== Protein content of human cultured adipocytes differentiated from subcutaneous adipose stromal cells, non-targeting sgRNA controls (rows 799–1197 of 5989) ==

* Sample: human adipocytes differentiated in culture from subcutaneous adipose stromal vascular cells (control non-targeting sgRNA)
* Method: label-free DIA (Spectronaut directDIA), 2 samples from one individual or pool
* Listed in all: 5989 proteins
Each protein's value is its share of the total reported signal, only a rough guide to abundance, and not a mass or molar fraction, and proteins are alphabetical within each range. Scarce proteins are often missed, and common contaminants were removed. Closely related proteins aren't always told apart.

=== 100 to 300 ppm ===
gene name,protein
AADAC,Arylacetamide deacetylase
ABCD1,ATP-binding cassette sub-family D member 1
ABRACL,Costars family protein ABRACL
ACACA,Acetyl-CoA carboxylase 1
ACADS,"Short-chain specific acyl-CoA dehydrogenase, mitochondrial"
ACSL3,Fatty acid CoA ligase Acsl3
ACTN4,Alpha-actinin-4
ADA,Adenosine deaminase
ADAR,Double-stranded RNA-specific adenosine deaminase
ADSL,Adenylosuccinate lyase
AGFG2,Arf-GAP domain and FG repeat-containing protein 2
AIDA,"Axin interactor, dorsalization-associated protein"
AIMP1,Aminoacyl tRNA synthase complex-interacting multifunctional protein 1
AK2,"Adenylate kinase 2, mitochondrial"
AK4,"Adenylate kinase 4, mitochondrial"
AKAP12,A-kinase anchor protein 12
ALAD,Delta-aminolevulinic acid dehydratase
ALDH16A1,Aldehyde dehydrogenase family 16 member A1
ALDH18A1,Delta-1-pyrroline-5-carboxylate synthase
ALDH1B1,"Aldehyde dehydrogenase X, mitochondrial"
ALDH3A2,Aldehyde dehydrogenase family 3 member A2
ALDH6A1,"Methylmalonate-semialdehyde/malonate-semialdehyde dehydrogenase [acylating], mitochondrial"
ALDH7A1,Alpha-aminoadipic semialdehyde dehydrogenase
ANGPTL4,Angiopoietin-related protein 4
AP3M1,AP-3 complex subunit mu-1
APEH,Acylamino-acid-releasing enzyme
ARF6,ADP-ribosylation factor 6
ARHGAP17,Rho GTPase-activating protein 17
ARHGEF7,"Isoform of Q14155, Rho guanine nucleotide exchange factor 7"
ARL1,ADP-ribosylation factor-like protein 1
ARL8B,ADP-ribosylation factor-like protein 8B
ARPC5L,Actin-related protein 2/3 complex subunit 5-like protein
ARSA,Arylsulfatase A
ASPA,Aspartoacylase
ATP2B1,Plasma membrane calcium-transporting ATPase 1
ATP5F1E,"ATP synthase F(1) complex subunit epsilon, mitochondrial"
ATP5IF1,"ATPase inhibitor, mitochondrial"
ATP5ME,"ATP synthase F(0) complex subunit e, mitochondrial"
ATP6AP1,V-type proton ATPase subunit S1
BCAS3,BCAS3 microtubule associated cell migration factor
BIN1,Myc box-dependent-interacting protein 1
BLOC1S6,Biogenesis of lysosome-related organelles complex 1 subunit 6
BPNT2,"Golgi-resident adenosine 3',5'-bisphosphate 3'-phosphatase"
BTF3,Transcription factor BTF3
BTF3L4,Transcription factor BTF3 homolog 4
BUB3,Mitotic checkpoint protein BUB3
C11orf54,Ester hydrolase C11orf54
CAD,Multifunctional protein CAD
CALR,Calreticulin
CAMK1,Calcium/calmodulin-dependent protein kinase type 1
CAND1,Cullin-associated NEDD8-dissociated protein 1
CAPZA1,F-actin-capping protein subunit alpha-1
CAPZB,F-actin-capping protein subunit beta
CARS1,"Cysteine--tRNA ligase, cytoplasmic"
CAV2,Caveolin-2
CAVIN2,Caveolae-associated protein 2
CCDC25,Coiled-coil domain-containing protein 25
CCT5,T-complex protein 1 subunit epsilon
CCT8,T-complex protein 1 subunit theta
CD276,CD276 antigen
CD68,Macrosialin
CDC42EP2,Cdc42 effector protein 2
CERT1,Ceramide transfer protein
CILP,Cartilage intermediate layer protein 1
CLMP,CXADR-like membrane protein
CLPTM1,Putative lipid scramblase CLPTM1
CLPTM1L,Lipid scramblase CLPTM1L
CLTA,Clathrin light chain A
CLUH,"Isoform of O75153, Clustered mitochondria protein homolog"
CNBP,CCHC-type zinc finger nucleic acid binding protein
CNN3,Calponin-3
COL14A1,Collagen alpha-1(XIV) chain
COL4A2,Collagen alpha-2(IV) chain
COMMD1,COMM domain-containing protein 1
COPS4,COP9 signalosome complex subunit 4
COPS5,COP9 signalosome complex subunit 5
COPS8,COP9 signalosome complex subunit 8
COQ9,"Ubiquinone biosynthesis protein COQ9, mitochondrial"
CPNE1,Copine-1
CPOX,"Oxygen-dependent coproporphyrinogen-III oxidase, mitochondrial"
CPT2,"Carnitine O-palmitoyltransferase 2, mitochondrial"
CRAT,Carnitine O-acetyltransferase
CRK,Adapter molecule crk
CRKL,Crk-like protein
CRTAP,Cartilage-associated protein
CRYL1,Lambda-crystallin homolog
CSPG4,Chondroitin sulfate proteoglycan 4
CTBS,Di-N-acetylchitobiase
CUL2,Cullin-2
CUL3,Cullin-3
CXCL12,Stromal cell-derived factor 1
CYB5R1,NADH-cytochrome b5 reductase 1
CYFIP1,Cytoplasmic FMR1-interacting protein 1
CYP51A1,Lanosterol 14-alpha demethylase
CYRIB,CYFIP-related Rac1 interactor B
DAP,Death-associated protein 1
DBN1,Drebrin
DCN,Decorin
DCTN3,Dynactin subunit 3
DCUN1D1,DCN1-like protein 1
DDAH2,Putative hydrolase DDAH2
DERL1,Derlin-1
DGKA,Diacylglycerol kinase alpha
DNAJC13,DnaJ homolog subfamily C member 13
DNM2,Dynamin-2
DNPEP,Aspartyl aminopeptidase
DPP3,Dipeptidyl peptidase 3
EEA1,Early endosome antigen 1
EEF1E1,Eukaryotic translation elongation factor 1 epsilon-1
EHD4,EH domain-containing protein 4
EI24,Etoposide-induced protein 2.4 homolog
EIF2S1,Eukaryotic translation initiation factor 2 subunit 1
EIF3I,Eukaryotic translation initiation factor 3 subunit I
EIF5B,Eukaryotic translation initiation factor 5B
ELOC,Elongin-C
EPB41L2,Band 4.1-like protein 2
EPB41L3,Band 4.1-like protein 3
ERH,Enhancer of rudimentary homolog
ERLIN2,Erlin-2
EZR,Ezrin
FAM3C,Protein FAM3C
FAM98B,Protein FAM98B
FAP,Prolyl endopeptidase FAP
FBXO22,F-box only protein 22
FCGRT,IgG receptor FcRn large subunit p51
FDXR,"NADPH:adrenodoxin oxidoreductase, mitochondrial"
FECH,"Ferrochelatase, mitochondrial"
FGFR1,Fibroblast growth factor receptor 1
FKBP7,Peptidyl-prolyl cis-trans isomerase FKBP7
FLYWCH2,FLYWCH family member 2
FMC1,Protein FMC1 homolog
FTH1,Ferritin heavy chain
GALNS,N-acetylgalactosamine-6-sulfatase
GALNT2,Polypeptide N-acetylgalactosaminyltransferase 2
GANAB,Neutral alpha-glucosidase AB
GATD1,Glutamine amidotransferase-like class 1 domain-containing protein 1
GDI2,Rab GDP dissociation inhibitor beta
GGH,Gamma-glutamyl hydrolase
GLIPR2,Golgi-associated plant pathogenesis-related protein 1
GLMP,Glycosylated lysosomal membrane protein
GLUL,Glutamine synthetase
GMPPA,Mannose-1-phosphate guanylyltransferase regulatory subunit alpha
GNA11,Guanine nucleotide-binding protein subunit alpha-11
GNAI1,Guanine nucleotide-binding protein G(i) subunit alpha-1
GNAI2,Guanine nucleotide-binding protein G(i) subunit alpha-2
GOT1,"Aspartate aminotransferase, cytoplasmic"
GPS1,COP9 signalosome complex subunit 1
GPX8,Probable glutathione peroxidase 8
GSR,"Glutathione reductase, mitochondrial"
H1-5,Histone H1.5
H6PD,GDH/6PGL endoplasmic bifunctional protein
HDHD2,Haloacid dehalogenase-like hydrolase domain-containing protein 2
HEXB,Beta-hexosaminidase subunit beta
HIBCH,"3-hydroxyisobutyryl-CoA hydrolase, mitochondrial"
HMOX1,Heme oxygenase 1
HMOX2,Heme oxygenase 2
HNRNPF,Heterogeneous nuclear ribonucleoprotein F
HNRNPL,Heterogeneous nuclear ribonucleoprotein L
HS1BP3,HCLS1-binding protein 3
HSD17B10,3-hydroxyacyl-CoA dehydrogenase type-2
HSD17B11,Estradiol 17-beta-dehydrogenase 11
HYOU1,Hypoxia up-regulated protein 1
IAH1,Isoamyl acetate-hydrolyzing esterase 1 homolog
IDH3A,"Isocitrate dehydrogenase [NAD] subunit alpha, mitochondrial"
IDH3B,"Isocitrate dehydrogenase [NAD] subunit beta, mitochondrial"
IGF2R,Cation-independent mannose-6-phosphate receptor
ILF2,Interleukin enhancer-binding factor 2
ILF3,Interleukin enhancer-binding factor 3
ITGA7,Integrin alpha-7
ITGB3,Integrin beta-3
IVD,"Isovaleryl-CoA dehydrogenase, mitochondrial"
JAGN1,Protein jagunal homolog 1
LAMP2,Lysosome-associated membrane glycoprotein 2
LANCL1,Glutathione S-transferase LANCL1
LASP1,LIM and SH3 domain protein 1
LEMD2,LEM domain-containing protein 2
LETM1,Mitochondrial proton/calcium exchanger protein
LGALS3BP,Galectin-3-binding protein
LPAR1,Lysophosphatidic acid receptor 1
LPCAT3,Lysophospholipid acyltransferase 5
LRP1,Prolow-density lipoprotein receptor-related protein 1
LRPPRC,"Leucine-rich PPR motif-containing protein, mitochondrial"
LUM,Lumican
LYPLA2,Acyl-protein thioesterase 2
MAGED2,Melanoma-associated antigen D2
MAN2C1,Alpha-mannosidase 2C1
MAP1B,Microtubule-associated protein 1B
MAP4,Microtubule-associated protein 4
MAP4K4,Mitogen-activated protein kinase kinase kinase kinase 4
MAPK1,Mitogen-activated protein kinase 1
MAPKAPK2,MAP kinase-activated protein kinase 2
MAPRE3,Microtubule-associated protein RP/EB family member 3
MAT2A,S-adenosylmethionine synthase isoform type-2
MATR3,Matrin-3
ME2,"NAD-dependent malic enzyme, mitochondrial"
MGAT2,"Alpha-1,6-mannosyl-glycoprotein 2-beta-N-acetylglucosaminyltransferase"
MIX23,Protein MIX23
MLEC,Malectin
MMAB,Corrinoid adenosyltransferase MMAB
MOGS,Mannosyl-oligosaccharide glucosidase
MPI,Mannose-6-phosphate isomerase
MRPL24,Large ribosomal subunit protein uL24m
MRPL4,Large ribosomal subunit protein uL4m
MRPL48,Large ribosomal subunit protein mL48
MRPS23,Small ribosomal subunit protein mS23
MRPS28,Small ribosomal subunit protein bS1m
MT-ATP8,ATP synthase F(0) complex subunit 8
MT-CO1,Cytochrome c oxidase subunit 1
MT-CO2,Cytochrome c oxidase subunit 2
MXRA8,Matrix remodeling-associated protein 8
MYH10,Myosin-10
MYO1B,Unconventional myosin-Ib
NACA,"Nascent polypeptide-associated complex subunit alpha, muscle-specific form"
NAGA,Alpha-N-acetylgalactosaminidase
NCKAP1,Nck-associated protein 1
NCLN,BOS complex subunit NCLN
NCS1,Neuronal calcium sensor 1
NDUFA12,NADH dehydrogenase [ubiquinone] 1 alpha subcomplex subunit 12
NDUFA4,Cytochrome c oxidase subunit NDUFA4
NDUFB1,NADH dehydrogenase [ubiquinone] 1 beta subcomplex subunit 1
NDUFB7,NADH dehydrogenase [ubiquinone] 1 beta subcomplex subunit 7
NDUFC2,NADH dehydrogenase [ubiquinone] 1 subunit C2
NDUFS5,NADH dehydrogenase [ubiquinone] iron-sulfur protein 5
NDUFS6,"NADH dehydrogenase [ubiquinone] iron-sulfur protein 6, mitochondrial"
NECAP2,Adaptin ear-binding coat-associated protein 2
NFS1,Cysteine desulfurase
NIT1,Deaminated glutathione amidase
NME1,Nucleoside diphosphate kinase A
NME3,Nucleoside diphosphate kinase 3
NOL9,Polynucleotide 5'-hydroxyl-kinase NOL9
NONO,Non-POU domain-containing octamer-binding protein
NPC2,NPC intracellular cholesterol transporter 2
NQO1,NAD(P)H dehydrogenase [quinone] 1
NSFL1C,NSFL1 cofactor p47
NUDT5,ADP-sugar pyrophosphatase
NUMB,Protein numb homolog
NUMBL,Numb-like protein
NUP58,Nucleoporin p58/p45
OAT,"Ornithine aminotransferase, mitochondrial"
OGDH,2-oxoglutarate dehydrogenase complex component E1
OLA1,Obg-like ATPase 1
P3H1,Prolyl 3-hydroxylase 1
P3H3,Prolyl 3-hydroxylase 3
PABPC4,Polyadenylate-binding protein 4
PACSIN2,Protein kinase C and casein kinase substrate in neurons protein 2
PAFAH1B3,Platelet-activating factor acetylhydrolase IB subunit alpha1
PALS2,Protein PALS2
PARK7,Parkinson disease protein 7
PARVA,Alpha-parvin
PCBP1,Poly(rC)-binding protein 1
PCCA,"Propionyl-CoA carboxylase alpha chain, mitochondrial"
PCYT2,Ethanolamine-phosphate cytidylyltransferase
PDCD6IP,Programmed cell death 6-interacting protein
PDLIM7,PDZ and LIM domain protein 7
PDP1,"[Pyruvate dehydrogenase [acetyl-transferring]]-phosphatase 1, mitochondrial"
PELP1,"Proline-, glutamic acid- and leucine-rich protein 1"
PFKL,"ATP-dependent 6-phosphofructokinase, liver type"
PFKM,"ATP-dependent 6-phosphofructokinase, muscle type"
PFKP,"ATP-dependent 6-phosphofructokinase, platelet type"
PGM1,Phosphoglucomutase-1
PGRMC1,Membrane-associated progesterone receptor component 1
PHGDH,D-3-phosphoglycerate dehydrogenase
PIGK,GPI-anchor transamidase
PIGT,GPI-anchor transamidase component PIGT
PITRM1,"Presequence protease, mitochondrial"
PLCD1,"1-phosphatidylinositol 4,5-bisphosphate phosphodiesterase delta-1"
PLEKHO2,Pleckstrin homology domain-containing family O member 2
PLIN1,Perilipin-1
PLOD1,"Procollagen-lysine,2-oxoglutarate 5-dioxygenase 1"
PMVK,Phosphomevalonate kinase
PNP,Purine nucleoside phosphorylase
POLDIP2,Polymerase delta-interacting protein 2
PON2,Serum paraoxonase/arylesterase 2
PPA2,"Inorganic pyrophosphatase 2, mitochondrial"
PPIF,"Peptidyl-prolyl cis-trans isomerase F, mitochondrial"
PPME1,Protein phosphatase methylesterase 1
PPOX,Protoporphyrinogen oxidase
PPP1R14B,Protein phosphatase 1 regulatory subunit 14B
PPP2R2A,Serine/threonine-protein phosphatase 2A 55 kDa regulatory subunit B alpha isoform
PPP2R5A,Serine/threonine-protein phosphatase 2A 56 kDa regulatory subunit alpha isoform
PRKRA,Interferon-inducible double-stranded RNA-dependent protein kinase activator A
PROCR,Endothelial protein C receptor
PSAP,Prosaposin
PSMA2,Proteasome subunit alpha type-2
PSMB3,Proteasome subunit beta type-3
PSMB5,Proteasome subunit beta type-5
PSMB6,Proteasome subunit beta type-6
PSMB7,Proteasome subunit beta type-7
PSMC3,26S proteasome regulatory subunit 6A
PSMD12,26S proteasome non-ATPase regulatory subunit 12
PSMD2,26S proteasome non-ATPase regulatory subunit 2
PTBP1,Polypyrimidine tract-binding protein 1
PTPN1,Tyrosine-protein phosphatase non-receptor type 1
QDPR,Dihydropteridine reductase
RAB13,Ras-related protein Rab-13
RAB14,Ras-related protein Rab-14
RAB21,Ras-related protein Rab-21
RAB6A,Ras-related protein Rab-6A
RAB8B,Ras-related protein Rab-8B
RANBP1,Ran-specific GTPase-activating protein
RBM8A,RNA-binding protein 8A
RETSAT,"All-trans-retinol 13,14-reductase"
RFTN1,Raftlin
RMDN3,Regulator of microtubule dynamics protein 3
RNPEP,Aminopeptidase B
ROCK2,Rho-associated protein kinase 2
RPL19,Large ribosomal subunit protein eL19
RPL24,Large ribosomal subunit protein eL24
RPL28,Large ribosomal subunit protein eL28
RPL35,Large ribosomal subunit protein uL29
RPLP2,Large ribosomal subunit protein P2
RPS10,Small ribosomal subunit protein eS10
RPS11,Small ribosomal subunit protein uS17
RPS14,Small ribosomal subunit protein uS11
RPS15,Small ribosomal subunit protein uS19
RPS2,Small ribosomal subunit protein uS5
RPS23,Small ribosomal subunit protein uS12
RPS29,Small ribosomal subunit protein uS14
RRAS2,Ras-related protein R-Ras2
RUVBL1,RuvB-like 1
RUVBL2,RuvB-like 2
S100A16,Protein S100-A16
SAMM50,Sorting and assembly machinery component 50 homolog
SAR1B,Small COPII coat GTPase SAR1B
SARS1,"Serine--tRNA ligase, cytoplasmic"
SCARB2,Lysosome membrane protein 2
SCCPDH,Saccharopine dehydrogenase-like oxidoreductase
SCPEP1,Retinoid-inducible serine carboxypeptidase
SCRN1,Secernin-1
SDCBP,Syntenin-1
SEC13,Protein SEC13 homolog
SEC61A1,Protein transport protein Sec61 subunit alpha isoform 1
SEL1L,Protein sel-1 homolog 1
SEPTIN10,Septin-10
SERPINB1,Leukocyte elastase inhibitor
SF3B1,Splicing factor 3B subunit 1
SF3B3,Splicing factor 3B subunit 3
SH3BGRL,Adapter SH3BGRL
SLC35A4,SLC35A4 upstream open reading frame protein
SMU1,WD40 repeat-containing protein SMU1
SMYD5,Protein-lysine N-trimethyltransferase SMYD5
SNRNP27,U4/U6.U5 small nuclear ribonucleoprotein 27 kDa protein
SNRPD2,Small nuclear ribonucleoprotein Sm D2
SPRYD4,SPRY domain-containing protein 4
SRP9,Signal recognition particle 9 kDa protein
SRPX,Sushi repeat-containing protein SRPX
SRSF11,Serine/arginine-rich splicing factor 11
SSBP1,"Single-stranded DNA-binding protein, mitochondrial"
SSC5D,Soluble scavenger receptor cysteine-rich domain-containing protein SSC5D
STAT6,Signal transducer and activator of transcription 6
STBD1,Starch-binding domain-containing protein 1
STIP1,Stress-induced-phosphoprotein 1
STRN,Striatin
STUB1,E3 ubiquitin-protein ligase CHIP
STX5,Syntaxin-5
SUB1,Activated RNA polymerase II transcriptional coactivator p15
SUCLG1,"Succinate--CoA ligase [ADP/GDP-forming] subunit alpha, mitochondrial"
SUMF1,Formylglycine-generating enzyme
SUMF2,Inactive C-alpha-formylglycine-generating enzyme 2
SUN2,SUN domain-containing protein 2
SUPT5H,Transcription elongation factor SPT5
SYNE3,Nesprin-3
TAGLN2,Transgelin-2
TBCA,Tubulin-specific chaperone A
TCIRG1,V-type proton ATPase 116 kDa subunit a 3
TCP1,T-complex protein 1 subunit alpha
TFG,Protein TFG
THOC7,THO complex subunit 7
TIA1,Cytotoxic granule associated RNA binding protein TIA1
TIMP1,Metalloproteinase inhibitor 1
TM7SF2,Delta(14)-sterol reductase TM7SF2
TMED4,Transmembrane emp24 domain-containing protein 4
TMED5,Transmembrane emp24 domain-containing protein 5
TMEM126A,Transmembrane protein 126A
TMEM167A,Protein kish-A
TMEM175,Endosomal/lysosomal proton channel TMEM175
TMSB4X,Thymosin beta-4
TNS1,"Isoform of Q9HBL0, Tensin-1"
TOLLIP,Toll-interacting protein
TOM1,Target of Myb1 membrane trafficking protein
TOR1AIP1,Torsin-1A-interacting protein 1
TP53I3,Quinone oxidoreductase PIG3
TPBG,Trophoblast glycoprotein
TRA2A,Transformer-2 protein homolog alpha
TRAP1,"Heat shock protein 75 kDa, mitochondrial"
TRIM25,E3 ubiquitin/ISG15 ligase TRIM25
TSN,Translin
TTC9C,Tetratricopeptide repeat protein 9C
TUFM,"Elongation factor Tu, mitochondrial"
TYMP,Thymidine phosphorylase
UBA7,Ubiquitin-like modifier-activating enzyme 7
UBE2M,NEDD8-conjugating enzyme Ubc12
USP5,Ubiquitin carboxyl-terminal hydrolase 5
VKORC1L1,"Isoform of Q8N0U8, Vitamin-K-epoxide reductase (warfarin-sensitive)"
VPS25,Vacuolar protein-sorting-associated protein 25
VPS35,Vacuolar protein sorting-associated protein 35
VPS36,Vacuolar protein-sorting-associated protein 36
WDR77,Methylosome protein WDR77
ZFPL1,Zinc finger protein-like 1